**VIT_17s0000g04540 (phosphopyruvate hydratase) in Vitis vinifera [F6GTG3]**

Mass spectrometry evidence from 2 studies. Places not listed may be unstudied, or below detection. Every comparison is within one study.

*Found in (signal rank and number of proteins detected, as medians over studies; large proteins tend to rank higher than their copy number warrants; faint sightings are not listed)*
- berry mesocarp [no. 600 of 1400 (1 study)]
- leaf petiole (Vitis vinifera with Grapevine red blotch virus) [no. 1600 of 4000 (1 study)]
- young leaf (Vitis vinifera with Grapevine red blotch virus) [no. 1400 of 2400 (1 study)]
- leaf [no. 1500 of 2300 (1 study)]
- leaf (Vitis vinifera with Grapevine red blotch virus) [no. 1600 of 2400 (1 study)]
- young leaf [no. 1600 of 2400 (1 study)]
- leaf petiole [no. 2400 of 3900 (1 study)]

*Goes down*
- berry mesocarp of Niagara Rosada grapevine; veraison vs pre-veraison: 2.3x (n=3)
- berry mesocarp of Niagara Rosada grapevine; post-veraison vs pre-veraison: 4.6x (n=3)
- berry mesocarp of Niagara Rosada grapevine; post-veraison vs veraison: 1.9x (n=3)